## Myb-related protein A (Mybl1) in Mus musculus

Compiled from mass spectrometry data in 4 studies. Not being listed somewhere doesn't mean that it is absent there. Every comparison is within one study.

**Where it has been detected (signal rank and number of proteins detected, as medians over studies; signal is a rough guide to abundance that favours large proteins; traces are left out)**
• round spermatids  no. 2900 of 7000 (1 study)
• testis  no. 5100 of 8400 (1 study)

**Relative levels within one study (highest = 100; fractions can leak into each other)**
• fractions of neural stem cells: nucleus 100, cytosol 47, whole 29

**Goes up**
• sorted male germ cells from mouse testis | zygotene vs leptotene spermatocytes | 32x (n=3)
• sorted male germ cells from mouse testis | early pachytene vs zygotene spermatocytes | 2.1x (n=3)

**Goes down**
• sorted male germ cells from mouse testis | round spermatids vs late diplotene spermatocytes | 2.7x (n=3)

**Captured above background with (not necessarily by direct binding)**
• anti-FLAG immunoprecipitates from testicular germ cells of mice | TESMIN-BioID2-FLAG transgenic Tesmin knockout vs wild type | quantified only in TESMIN-BioID2 (n=3)
• streptavidin pull-downs from testicular germ cells of mice incubated with biotin | TESMIN-BioID2 transgenic Tesmin knockout vs wild type, 16 h biotin incubation | quantified only in TESMIN-BioID2 (n=2)
• streptavidin pull-downs from testicular germ cells of mice injected with vehicle or biotin | TESMIN-BioID2 transgenic Tesmin knockout vs wild type, both biotin injected | quantified only in KO-BioID2 biotin (n=2)
• streptavidin pull-downs from testicular germ cells of mice injected with vehicle or biotin | TESMIN-BioID2 transgenic Tesmin knockout vs wild type, both vehicle injected | quantified only in KO-BioID2 vehicle (n=2)

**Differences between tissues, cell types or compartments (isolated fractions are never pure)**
• mouse neural stem cells | nucleus vs whole cell input | 2.8x higher (n=4)